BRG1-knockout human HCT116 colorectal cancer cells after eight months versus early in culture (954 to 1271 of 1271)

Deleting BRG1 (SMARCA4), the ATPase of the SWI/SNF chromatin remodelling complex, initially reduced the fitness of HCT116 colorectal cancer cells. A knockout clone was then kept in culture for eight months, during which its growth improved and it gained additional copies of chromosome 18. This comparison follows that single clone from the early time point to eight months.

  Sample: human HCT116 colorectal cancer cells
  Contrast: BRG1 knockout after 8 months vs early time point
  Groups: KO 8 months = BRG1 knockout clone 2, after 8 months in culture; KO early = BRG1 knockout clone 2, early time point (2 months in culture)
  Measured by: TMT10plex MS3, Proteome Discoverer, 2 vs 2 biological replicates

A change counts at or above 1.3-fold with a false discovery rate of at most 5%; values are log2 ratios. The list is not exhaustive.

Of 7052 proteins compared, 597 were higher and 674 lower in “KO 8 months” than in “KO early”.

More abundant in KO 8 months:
  POC5 Centrosomal protein POC5	+0.4
  CEP55 Centrosomal protein of 55 kDa	+0.4
  CLSPN Claspin	+0.4
  PPP2R1B Serine/threonine-protein phosphatase 2A 65 kDa regulatory subunit A beta isoform	+0.4
  SRXN1 Sulfiredoxin-1	+0.4
  CNNM3 Metal transporter CNNM3	+0.4
  MRPL3 Large ribosomal subunit protein uL3m	+0.4
  COMMD4 COMM domain-containing protein 4	+0.4
  CHMP2B Charged multivesicular body protein 2b	+0.4
  ALG1 Chitobiosyldiphosphodolichol beta-mannosyltransferase	+0.4
  AURKB Aurora kinase B	+0.4
  SEH1L Nucleoporin SEH1	+0.4
  LMCD1 LIM and cysteine-rich domains protein 1	+0.4
  KNL1 Outer kinetochore KNL1 complex subunit KNL1	+0.4
  CARNMT1 Carnosine N-methyltransferase	+0.4
  SAR1B Small COPII coat GTPase SAR1B	+0.4
  TBC1D4 TBC1 domain family member 4	+0.4
  DICER1 Endoribonuclease Dicer	+0.4
  MRPL38 Large ribosomal subunit protein mL38	+0.4
  COX7A2 Cytochrome c oxidase subunit 7A2, mitochondrial	+0.4
  WDR41 WD repeat-containing protein 41	+0.4
  SCD Stearoyl-CoA desaturase	+0.4
  SBDS Ribosome maturation protein SBDS	+0.4
  CLNS1A Methylosome subunit pICln	+0.4
  PSMC3IP Homologous-pairing protein 2 homolog	+0.4
  MAPKAPK3 MAP kinase-activated protein kinase 3	+0.4
  DDX47 Probable ATP-dependent RNA helicase DDX47	+0.4
  P4HA1 Prolyl 4-hydroxylase subunit alpha-1	+0.4
  ERI1 3'-5' exoribonuclease 1	+0.4
  WFS1 Wolframin	+0.4
  MRPL43 Large ribosomal subunit protein mL43	+0.4
  ARHGAP45 Rho GTPase-activating protein 45	+0.4
  GAN Gigaxonin	+0.4
  ATP11B Phospholipid-transporting ATPase IF	+0.4
  FBXO6 F-box only protein 6	+0.4
  KIF11 Kinesin-like protein KIF11	+0.4
  MGST1 Microsomal glutathione S-transferase 1	+0.4
  RHOB Rho-related GTP-binding protein RhoB	+0.4
  HAUS4 HAUS augmin-like complex subunit 4	+0.4
  KLHL9 Kelch-like protein 9	+0.4
  RAD54B DNA repair and recombination protein RAD54B	+0.4
  MRPL41 Large ribosomal subunit protein mL41	+0.4
  TOP2A DNA topoisomerase 2-alpha	+0.4
  CNN2 Calponin-2	+0.4
  LIAS Lipoyl synthase, mitochondrial	+0.4
  TSR3 18S rRNA aminocarboxypropyltransferase	+0.4
  ABCB6 ATP-binding cassette sub-family B member 6	+0.4
  TPD52L1 Tumor protein D53	+0.4
  ATP6V1A V-type proton ATPase catalytic subunit A	+0.4
  TPT1 Translationally-controlled tumor protein	+0.4
  RINT1 RAD50-interacting protein 1	+0.4
  ZNHIT3 Zinc finger HIT domain-containing protein 3	+0.4
  EIF2A Eukaryotic translation initiation factor 2A	+0.4
  ZUP1 Zinc finger-containing ubiquitin peptidase 1	+0.4
  AIFM2 Ferroptosis suppressor protein 1	+0.4
  KEAP1 Kelch-like ECH-associated protein 1	+0.4
  UBE2T Ubiquitin-conjugating enzyme E2 T	+0.4
  RBM47 RNA-binding protein 47	+0.4
  MKI67 Proliferation marker protein Ki-67	+0.4
  POLR3C DNA-directed RNA polymerase III subunit RPC3	+0.4
  MRPL55 Large ribosomal subunit protein mL55	+0.4
  NDUFV1 NADH dehydrogenase [ubiquinone] flavoprotein 1, mitochondrial	+0.4
  LARP4 La-related protein 4	+0.4
  GTSE1 G2 and S phase-expressed protein 1	+0.4
  IFI30 Gamma-interferon-inducible lysosomal thiol reductase	+0.4
  FAM83H Protein FAM83H	+0.4
  TCTN3 Tectonic-3	+0.4
  PROSER2 Proline and serine-rich protein 2	+0.4
  PEA15 Astrocytic phosphoprotein PEA-15	+0.4
  NDUFS1 NADH-ubiquinone oxidoreductase 75 kDa subunit, mitochondrial	+0.4
  GALNT1 Polypeptide N-acetylgalactosaminyltransferase 1	+0.4
  WDR13 WD repeat-containing protein 13	+0.4
  CCP110 Centriolar coiled-coil protein of 110 kDa	+0.4
  ERG28 Ergosterol biosynthetic protein 28 homolog	+0.4
  METTL2B tRNA N(3)-cytidine methyltransferase METTL2B	+0.4
  KBTBD6 Kelch repeat and BTB domain-containing protein 6	+0.4
  URGCP Up-regulator of cell proliferation	+0.4
  ALKBH3 Alpha-ketoglutarate-dependent dioxygenase alkB homolog 3	+0.4
  SQLE Squalene monooxygenase	+0.4
  CHORDC1 Cysteine and histidine-rich domain-containing protein 1	+0.4
  APOOL MICOS complex subunit MIC27	+0.4
  VAMP8 Vesicle-associated membrane protein 8	+0.4
  IMPACT Protein IMPACT	+0.4
  NDUFS7 NADH dehydrogenase [ubiquinone] iron-sulfur protein 7, mitochondrial	+0.4
  MAP2K1 Dual specificity mitogen-activated protein kinase kinase 1	+0.4
  CEP135 Centrosomal protein of 135 kDa	+0.4
  GINS1 DNA replication complex GINS protein PSF1	+0.4
  RAB11FIP1 Rab11 family-interacting protein 1	+0.4
  CDCA5 Sororin	+0.4
  NDUFC2 NADH dehydrogenase [ubiquinone] 1 subunit C2	+0.4
  PANK3 Pantothenate kinase 3	+0.4
  KIF20A Kinesin-like protein KIF20A	+0.4
  ATP2A2 Sarcoplasmic/endoplasmic reticulum calcium ATPase 2	+0.4
  IRF6 Interferon regulatory factor 6	+0.4
  DCAF12 DDB1- and CUL4-associated factor 12	+0.4
  CCNH Cyclin-H	+0.4
  COQ3 Ubiquinone biosynthesis O-methyltransferase, mitochondrial	+0.4
  GRK6 G protein-coupled receptor kinase 6	+0.4
  BIRC5 Baculoviral IAP repeat-containing protein 5	+0.4
  AAMP Angio-associated migratory cell protein	+0.4
  MINDY3 Ubiquitin carboxyl-terminal hydrolase MINDY-3	+0.4
  CTPS1 CTP synthase 1	+0.4
  DIMT1 Dimethyladenosine transferase	+0.4
  DDX21 Nucleolar RNA helicase 2	+0.4
  DNAL1 Dynein axonemal light chain 1	+0.4
  TRIP13 Pachytene checkpoint protein 2 homolog	+0.4
  ZWILCH Protein zwilch homolog	+0.4
  ATR Serine/threonine-protein kinase ATR	+0.4
  HERC4 Probable E3 ubiquitin-protein ligase HERC4	+0.4
  SMG7 Nonsense-mediated mRNA decay factor SMG7	+0.4
  CD63 CD63 antigen	+0.4
  NDUFA4 Cytochrome c oxidase subunit NDUFA4	+0.4
  ABCF2 ATP-binding cassette sub-family F member 2	+0.4
  HLA-E HLA class I histocompatibility antigen, alpha chain E	+0.4
  LIN54 Protein lin-54 homolog	+0.4
  ERMP1 Endoplasmic reticulum metallopeptidase 1	+0.4
  NACC2 Nucleus accumbens-associated protein 2	+0.4
  JMJD6 Bifunctional arginine demethylase and lysyl-hydroxylase JMJD6	+0.4
  NCDN Neurochondrin	+0.4
  TNRC6C Trinucleotide repeat-containing gene 6C protein	+0.4
  WBP4 WW domain-binding protein 4	+0.4

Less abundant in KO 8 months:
  TRIM2 Tripartite motif-containing protein 2	-0.5
  RALY RNA-binding protein Raly	-0.5
  LRRC41 Leucine-rich repeat-containing protein 41	-0.5
  SNX9 Sorting nexin-9	-0.5
  ATXN7L3B Ataxin-7-like protein 3B	-0.5
  IGSF3 Immunoglobulin superfamily member 3	-0.5
  LIG3 DNA ligase 3	-0.5
  CEP131 Centrosomal protein of 131 kDa	-0.5
  SCRN2 Secernin-2	-0.5
  NDRG2 Protein NDRG2	-0.5
  AKR1A1 Aldo-keto reductase family 1 member A1	-0.5
  FUT8 Alpha-(1,6)-fucosyltransferase	-0.5
  MECP2 Methyl-CpG-binding protein 2	-0.5
  UNC93B1 Protein unc-93 homolog B1	-0.5
  IQSEC2 IQ motif and SEC7 domain-containing protein 2	-0.5
  TAB2 TGF-beta-activated kinase 1 and MAP3K7-binding protein 2	-0.5
  TMEM109 Voltage-gated monoatomic cation channel TMEM109	-0.5
  ZBTB14 Zinc finger and BTB domain-containing protein 14	-0.5
  SLC1A4 Neutral amino acid transporter A	-0.5
  ACADSB Short/branched chain specific acyl-CoA dehydrogenase, mitochondrial	-0.5
  NPTXR Neuronal pentraxin receptor	-0.5
  P3H1 Prolyl 3-hydroxylase 1	-0.5
  TBC1D17 TBC1 domain family member 17	-0.5
  HMGA1 High mobility group protein HMG-I/HMG-Y	-0.5
  SEC14L4 SEC14-like protein 4	-0.5
  TMED3 Transmembrane emp24 domain-containing protein 3	-0.5
  GUSB Beta-glucuronidase	-0.5
  ALAD Delta-aminolevulinic acid dehydratase	-0.5
  SLC12A9 Solute carrier family 12 member 9	-0.5
  AFAP1 Actin filament-associated protein 1	-0.5
  FYTTD1 UAP56-interacting factor	-0.5
  SBF1 Myotubularin-related protein 5	-0.5
  ARHGAP32 Rho GTPase-activating protein 32	-0.5
  POGK Pogo transposable element with KRAB domain	-0.5
  WDR91 WD repeat-containing protein 91	-0.5
  HMGCL Hydroxymethylglutaryl-CoA lyase, mitochondrial	-0.5
  DLG3 Disks large homolog 3	-0.4
  IGF2R Cation-independent mannose-6-phosphate receptor	-0.4
  SP3 Transcription factor Sp3	-0.4
  GPRIN1 G protein-regulated inducer of neurite outgrowth 1	-0.4
  CBX6 Chromobox protein homolog 6	-0.4
  NXN Nucleoredoxin	-0.4
  PPP1R9B Neurabin-2	-0.4
  DOCK1 Dedicator of cytokinesis protein 1	-0.4
  HOMER3 Homer protein homolog 3	-0.4
  RPP25 Ribonuclease P protein subunit p25	-0.4
  FUBP3 Far upstream element-binding protein 3	-0.4
  ANTXR1 Anthrax toxin receptor 1	-0.4
  CDC42EP4 Cdc42 effector protein 4	-0.4
  RNASET2 Ribonuclease T2	-0.4
  ATP5PF ATP synthase peripheral stalk subunit F6, mitochondrial	-0.4
  TMOD2 Tropomodulin-2	-0.4
  CHCHD6 MICOS complex subunit MIC25	-0.4
  ID1 DNA-binding protein inhibitor ID-1	-0.4
  OXA1L Mitochondrial inner membrane protein OXA1L	-0.4
  MAOA Amine oxidase [flavin-containing] A	-0.4
  RHOT1 Mitochondrial Rho GTPase 1	-0.4
  ZNF280C Zinc finger protein 280C	-0.4
  WDTC1 WD and tetratricopeptide repeats protein 1	-0.4
  GPSM1 G-protein-signaling modulator 1	-0.4
  PITPNM1 Membrane-associated phosphatidylinositol transfer protein 1	-0.4
  ZNF316 Zinc finger protein 316	-0.4
  SULT1A1 Sulfotransferase 1A1	-0.4
  SEMA3A Semaphorin-3A	-0.4
  KLHL42 Kelch-like protein 42	-0.4
  ARID1B AT-rich interactive domain-containing protein 1B	-0.4
  TCF12 Transcription factor 12	-0.4
  BLOC1S5 Biogenesis of lysosome-related organelles complex 1 subunit 5	-0.4
  BCKDHA 2-oxoisovalerate dehydrogenase subunit alpha, mitochondrial	-0.4
  PTK7 Inactive tyrosine-protein kinase 7	-0.4
  COX18 Cytochrome c oxidase assembly protein COX18, mitochondrial	-0.4
  TXNRD3 Thioredoxin reductase 3	-0.4
  PKD2 Polycystin-2	-0.4
  HNRNPD Heterogeneous nuclear ribonucleoprotein D0	-0.4
  SHARPIN Sharpin	-0.4
  ANXA5 Annexin A5	-0.4
  ACOT9 Acyl-coenzyme A thioesterase 9, mitochondrial	-0.4
  STK25 Serine/threonine-protein kinase 25	-0.4
  ZC2HC1A Zinc finger C2HC domain-containing protein 1A	-0.4
  ATP11C Phospholipid-transporting ATPase IG	-0.4
  ACADVL Very long-chain specific acyl-CoA dehydrogenase, mitochondrial	-0.4
  CLIP2 CAP-Gly domain-containing linker protein 2	-0.4
  ENO2 Gamma-enolase	-0.4
  GSS Glutathione synthetase	-0.4
  FBXO2 F-box only protein 2	-0.4
  PLSCR3 Phospholipid scramblase 3	-0.4
  IRF3 Interferon regulatory factor 3	-0.4
  PTMS Parathymosin	-0.4
  GPC1 Glypican-1	-0.4
  NMNAT1 Nicotinamide/nicotinic acid mononucleotide adenylyltransferase 1	-0.4
  SRSF4 Serine/arginine-rich splicing factor 4	-0.4
  ECHS1 Enoyl-CoA hydratase, mitochondrial	-0.4
  CAT Catalase	-0.4
  GPALPP1 GPALPP motifs-containing protein 1	-0.4
  SARS2 Serine--tRNA ligase, mitochondrial	-0.4
  PRDX2 Peroxiredoxin-2	-0.4
  TMEM43 Transmembrane protein 43	-0.4
  MAN1A1 Mannosyl-oligosaccharide 1,2-alpha-mannosidase IA	-0.4
  PDLIM7 PDZ and LIM domain protein 7	-0.4
  KATNA1 Katanin p60 ATPase-containing subunit A1	-0.4
  MED1 Mediator of RNA polymerase II transcription subunit 1	-0.4
  CLIC4 Chloride intracellular channel protein 4	-0.4
  NBN Nibrin	-0.4
  ATL1 Atlastin-1	-0.4
  GATD3 Glutamine amidotransferase-like class 1 domain-containing protein 3, mitochondrial	-0.4
  VEZF1 Vascular endothelial zinc finger 1	-0.4
  ERLIN2 Erlin-2	-0.4
  LGALS1 Galectin-1	-0.4
  FLAD1 FAD synthase	-0.4
  OLA1 Obg-like ATPase 1	-0.4
  LZTS2 Leucine zipper putative tumor suppressor 2	-0.4
  CTTNBP2NL CTTNBP2 N-terminal-like protein	-0.4
  SFXN3 Sideroflexin-3	-0.4
  APOBEC3C DNA dC->dU-editing enzyme APOBEC-3C	-0.4
  ZNF687 Zinc finger protein 687	-0.4
  RIN1 Ras and Rab interactor 1	-0.4
  THEM6 Protein THEM6	-0.4
  PAXX Protein PAXX	-0.4
  NDUFAF5 Arginine-hydroxylase NDUFAF5, mitochondrial	-0.4
  TMEM87B Transmembrane protein 87B	-0.4
  PRKDC DNA-dependent protein kinase catalytic subunit	-0.4
  SETMAR Histone-lysine N-methyltransferase SETMAR	-0.4
  ISOC2 Isochorismatase domain-containing protein 2	-0.4
  RNF213 E3 ubiquitin-protein ligase RNF213	-0.4
  UGP2 UTP--glucose-1-phosphate uridylyltransferase	-0.4
  GBE1 1,4-alpha-glucan-branching enzyme	-0.4
  MAVS Mitochondrial antiviral-signaling protein	-0.4
  NAT14 Probable N-acetyltransferase 14	-0.4
  PSME2 Proteasome activator complex subunit 2	-0.4
  TRPM4 Transient receptor potential cation channel subfamily M member 4	-0.4
  TSNAXIP1 Translin-associated factor X-interacting protein 1	-0.4
  PPP3R1 Calcineurin subunit B type 1	-0.4
  ATAT1 Alpha-tubulin N-acetyltransferase 1	-0.4
  MAP1B Microtubule-associated protein 1B	-0.4
  SMARCC2 SWI/SNF complex subunit SMARCC2	-0.4
  AADAT Kynurenine/alpha-aminoadipate aminotransferase, mitochondrial	-0.4
  RBSN Rabenosyn-5	-0.4
  THNSL1 Threonine synthase-like 1	-0.4
  SIRPA Tyrosine-protein phosphatase non-receptor type substrate 1	-0.4
  KLC4 Kinesin light chain 4	-0.4
  RBM4B RNA-binding protein 4B	-0.4
  PLEKHA5 Pleckstrin homology domain-containing family A member 5	-0.4
  CTPS2 CTP synthase 2	-0.4
  IFT27 Intraflagellar transport protein 27 homolog	-0.4
  DCP1B mRNA-decapping enzyme 1B	-0.4
  ATP5PD ATP synthase peripheral stalk subunit d, mitochondrial	-0.4
  PIN4 Peptidyl-prolyl cis-trans isomerase NIMA-interacting 4	-0.4
  TADA3 Transcriptional adapter 3	-0.4
  PPOX Protoporphyrinogen oxidase	-0.4
  C5orf24 UPF0461 protein C5orf24	-0.4
  MARF1 Meiosis regulator and mRNA stability factor 1	-0.4
  TMEM131 Transmembrane protein 131	-0.4
  MACF1 Microtubule-actin cross-linking factor 1, isoforms 1/2/3/4/5	-0.4
  NLRX1 NLR family member X1	-0.4
  NIPSNAP2 Protein NipSnap homolog 2	-0.4
  PHF10 PHD finger protein 10	-0.4
  ITPKA Inositol-trisphosphate 3-kinase A	-0.4
  GLUD1 Glutamate dehydrogenase 1, mitochondrial	-0.4
  NARF Nuclear prelamin A recognition factor	-0.4
  ARHGAP4 Rho GTPase-activating protein 4	-0.4
  PLD3 5'-3' exonuclease PLD3	-0.4
  ZFPL1 Zinc finger protein-like 1	-0.4
  GRIPAP1 GRIP1-associated protein 1	-0.4
  KIAA0319L Dyslexia-associated protein KIAA0319-like protein	-0.4
  PHLDB1 Pleckstrin homology-like domain family B member 1	-0.4
  ARGLU1 Arginine and glutamate-rich protein 1	-0.4
  FMC1 Protein FMC1 homolog	-0.4
  FARP1 FERM, ARHGEF and pleckstrin domain-containing protein 1	-0.4
  SLC5A3 Sodium/myo-inositol cotransporter	-0.4
  SMARCD1 SWI/SNF-related matrix-associated actin-dependent regulator of chromatin subfamily D member 1	-0.4
  ALDH7A1 Alpha-aminoadipic semialdehyde dehydrogenase	-0.4
  TMED4 Transmembrane emp24 domain-containing protein 4	-0.4
  ZFYVE19 Abscission/NoCut checkpoint regulator	-0.4
  ABCC1 Multidrug resistance-associated protein 1	-0.4
  PAIP1 Polyadenylate-binding protein-interacting protein 1	-0.4
  IKBIP Inhibitor of nuclear factor kappa-B kinase-interacting protein	-0.4
  NANS N-acetylneuraminate-9-phosphate synthase	-0.4
  SAMD4A Protein Smaug homolog 1	-0.4
  C11orf68 UPF0696 protein C11orf68	-0.4
  ASF1A Histone chaperone ASF1A	-0.4
  CCDC71L Coiled-coil domain-containing protein 71L	-0.4
  CEP170 Centrosomal protein of 170 kDa	-0.4
  DDT D-dopachrome decarboxylase	-0.4
  FHIT Bis(5'-adenosyl)-triphosphatase	-0.4
  PCBD1 Pterin-4-alpha-carbinolamine dehydratase	-0.4
  RAD50 DNA repair protein RAD50	-0.4
  RFX5 DNA-binding protein RFX5	-0.4
  SQOR Sulfide:quinone oxidoreductase, mitochondrial	-0.4
  ABHD14B Putative protein-lysine deacylase ABHD14B	-0.4
  CASP2 Caspase-2	-0.4
  PSIP1 PC4 and SFRS1-interacting protein	-0.4
  ZNF460 Zinc finger protein 460	-0.4
  PRCP Lysosomal Pro-X carboxypeptidase	-0.4
  PLA2G4A Cytosolic phospholipase A2	-0.4
  HEXIM1 Protein HEXIM1	-0.4
  RSF1 Remodeling and spacing factor 1	-0.4
  MCRIP1 Mapk-regulated corepressor-interacting protein 1	-0.4